**Peroxiredoxin-5, mitochondrial (PRDX5), Bos taurus**

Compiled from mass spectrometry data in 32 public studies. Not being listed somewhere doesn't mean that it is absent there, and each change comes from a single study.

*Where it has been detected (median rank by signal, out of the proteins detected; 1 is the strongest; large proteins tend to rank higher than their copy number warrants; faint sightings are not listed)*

sperm | rank 39 of 1700 (3 studies, 35 to 47)
anterior pituitary | rank 230 of 3800 (1 study)
kidney | rank 300 of 5200 (1 study)
submandibular gland | rank 270 of 3100 (1 study)
4-6 cell embryo | rank 210 of 1600 (1 study)
milk somatic cells | rank 250 of 1500 (1 study)
rumen wall | rank 160 of 560 (1 study)
8-12 cell embryo | rank 270 of 1600 (1 study)
liver | rank 180 of 720 (1 study)
corpus luteum | rank 290 of 1700 (1 study)
blastocyst | rank 340 of 2200 (2 studies, 220 to 460)
embryo | rank 310 of 1700 (1 study)
granulosa cells | rank 520 of 4100 (1 study)
rumen epithelium | rank 520 of 3000 (1 study)
endometrial epithelial cells | rank 410 of 1700 (1 study)
MDBK cells | rank 590 of 3100 (1 study)
MDBK cells (Bos taurus with Caprine alphaherpesvirus 1) | rank 600 of 3100 (1 study)
oocytes | rank 330 of 700 (2 studies, 120 to 530)
peripheral blood lymphocytes | rank 540 of 1900 (1 study)
skeletal muscle | rank 410 of 940 (1 study)
cerebral cortex | rank 510 of 1200 (1 study)
cumulus cells | rank 680 of 2100 (1 study)
testis | rank 980 of 4400 (1 study)
arcuate nucleus | rank 1400 of 4300 (1 study)
myoblasts | rank 2200 of 4800 (1 study)
soft palate epithelial cells (Bos taurus with Foot-and-mouth disease virus) | rank 1600 of 2400 (1 study)

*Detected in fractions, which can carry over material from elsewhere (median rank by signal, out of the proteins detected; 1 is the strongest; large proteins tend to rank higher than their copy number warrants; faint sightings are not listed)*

seminal plasma, extracellular vesicles | rank 110 of 1800 (1 study)
heart, mitochondria | rank 250 of 3500 (1 study)
uterine fluid, extracellular vesicles | rank 260 of 1600 (2 studies, 250 to 270)
rod outer segments, membranes | rank 450 of 2900 (1 study)
vitreous humor, extracellular vesicles | rank 260 of 970 (1 study)

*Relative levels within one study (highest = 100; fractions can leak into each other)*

oviduct decellularized extracellular matrix 100, endometrium decellularized extracellular matrix 71, ovarian cortex decellularized extracellular matrix 64, ovarian medulla decellularized extracellular matrix 40

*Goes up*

corpus luteum of German Fleckvieh dairy cows | estrous cycle day 8-12 vs day 5-7 | 2x (n=8)
primary bovine myoblast lines derived from skeletal muscle and expanded in culture | conventional differentiation medium vs undifferentiated myoblasts in myoblast medium | 1.5x (n=2)

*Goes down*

peripheral blood lymphocytes of cows whose calves had bovine neonatal pancytopenia (immune deviant phenotype) | pokeweed mitogen (48 h) vs unstimulated, in BNP immune deviant cows | 2.2x (n=2)